## RGD1310429 (Similar to Protein Njmu-R1), Rattus norvegicus

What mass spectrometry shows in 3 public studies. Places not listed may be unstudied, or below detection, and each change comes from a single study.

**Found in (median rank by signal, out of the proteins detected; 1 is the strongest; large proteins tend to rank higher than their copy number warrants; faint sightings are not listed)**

- neurointermediate lobe of pituitary  #2800 of 7800 (1 study)
- heart  #3900 of 6700 (1 study)

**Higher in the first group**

- 3 days of differentiation vs undifferentiated myoblasts — membrane-enriched fraction of rat L6 myoblast cell line differentiated into myotubes — 1.4x (n=3)